Danio rerio kpna3 Importin subunit alpha

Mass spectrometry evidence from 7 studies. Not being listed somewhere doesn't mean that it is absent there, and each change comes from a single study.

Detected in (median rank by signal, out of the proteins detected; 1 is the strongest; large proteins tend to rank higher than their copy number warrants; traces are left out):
- PAC2 cells  rank 660 of 6400 (1 study)
- larval trunk  rank 1000 of 5700 (1 study)
- atrium  rank 1700 of 5300 (1 study)
- ventricle  rank 1800 of 5000 (1 study)
- eye  rank 1300 of 2700 (1 study)
- endothelial cells  rank 1400 of 2000 (1 study)
- sperm  rank 2200 of 4700 (1 study)
- liver  rank 2300 of 5200 (1 study)